**Human plasma lipophilic metabolites 4 hours into low-dose glucagon infusion compared with pre-infusion**

Adults with overweight or obesity were given a ramped intravenous glucagon infusion at 12.5 ng/kg/min. Plasma taken 4 hours after the start was compared with plasma from the same group taken half an hour before. Unlike the pre-infusion draw, the 4-hour sample was not taken in the overnight fasted state, and it also falls later in the day.

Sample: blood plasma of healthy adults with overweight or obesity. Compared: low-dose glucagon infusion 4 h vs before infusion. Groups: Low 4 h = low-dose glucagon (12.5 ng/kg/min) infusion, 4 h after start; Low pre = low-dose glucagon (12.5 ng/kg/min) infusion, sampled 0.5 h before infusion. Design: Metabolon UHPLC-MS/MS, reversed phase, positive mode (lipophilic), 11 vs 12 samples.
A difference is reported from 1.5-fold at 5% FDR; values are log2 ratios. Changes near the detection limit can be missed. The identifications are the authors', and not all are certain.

Of 62 compounds compared, 1 was higher and 6 lower in “Low 4 h” than in “Low pre”.

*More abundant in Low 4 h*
compound,log2_ratio
Palmitoylcholine,+0.8

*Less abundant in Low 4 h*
metabolite,log2_ratio
CAR 8:0,-1.0
CAR 9:0,-0.9
CAR 10:0;OH,-0.8
CAR 12:0,-0.7
CAR 10:0,-0.7
CAR 14:1 (tentative),-0.6

The decreases fall almost entirely on medium- and long-chain acylcarnitines (C8 to C14), which reflect fatty acid oxidation. The high-dose arm shows the same pattern at 4 h, while the saline arm shows it only weakly. This points to glucagon rather than meal timing alone, though the difference in fasting state is a caveat.